**Oryza sativa Os05g0105000 – methionine S-methyltransferase**

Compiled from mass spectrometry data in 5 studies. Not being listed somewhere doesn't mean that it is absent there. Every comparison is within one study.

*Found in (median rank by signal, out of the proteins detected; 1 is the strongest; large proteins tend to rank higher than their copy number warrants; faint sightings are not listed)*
• leaf	no. 1300 of 7500 (3 studies, 1100 to 1300)
• seedling	no. 1400 of 4200 (1 study)
• shoot	no. 1500 of 4300 (1 study)
• shoot (Oryza sativa with Rhizoctonia solani)	no. 1500 of 4300 (1 study)

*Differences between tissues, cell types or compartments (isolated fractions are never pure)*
• seed vs leaf [Oryza sativa]: 8.5x lower (n=3)